# PLPP5, Phospholipid phosphatase 5, Homo sapiens [Q8NEB5]

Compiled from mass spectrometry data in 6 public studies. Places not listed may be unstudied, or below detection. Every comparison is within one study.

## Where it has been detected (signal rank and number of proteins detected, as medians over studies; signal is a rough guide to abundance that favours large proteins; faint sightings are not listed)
  prostate tumor orthograft (Homo sapiens with Mus musculus) | rank 1600 of 3100 (1 study)
  patient-derived tumoroids | rank 4600 of 6600 (1 study)
  LNCaP cells | rank 5200 of 7600 (2 studies, 4400 to 6100)
  embryoid bodies | rank 6100 of 9500 (1 study)
  induced pluripotent stem cells | rank 6300 of 9600 (1 study)

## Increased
  10 nM R1881 vs ethanol vehicle, in human LNCaP cells grown in charcoal-stripped serum medium: 2.1-fold (n=3)